PON1 (Paraoxonase) in Equus caballus

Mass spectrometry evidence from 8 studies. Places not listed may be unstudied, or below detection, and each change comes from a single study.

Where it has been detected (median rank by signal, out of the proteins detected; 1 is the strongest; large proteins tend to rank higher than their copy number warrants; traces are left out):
* synovial fluid — #78 of 420 (2 studies, 58 to 98)
* blood plasma — #58 of 130 (1 study)
* common digital extensor tendon — #920 of 3800 (1 study)
* superficial digital flexor tendon — #1200 of 4600 (1 study)
* deep digital flexor tendon — #1100 of 3900 (1 study)
* right atrium — #1900 of 3900 (2 studies, 1900 to 2000)
* left atrium — #2000 of 3800 (2 studies, 1900 to 2100)
* articular cartilage — #1800 of 3000 (1 study)
* right ventricle — #2200 of 4600 (1 study)
* left ventricle — #2600 of 4500 (1 study)

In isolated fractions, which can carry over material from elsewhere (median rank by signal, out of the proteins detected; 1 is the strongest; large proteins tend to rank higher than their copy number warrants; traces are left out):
* blood plasma, depleted of abundant proteins — #68 of 930 (1 study)
* synovial fluid, depleted of abundant proteins — #47 of 280 (1 study)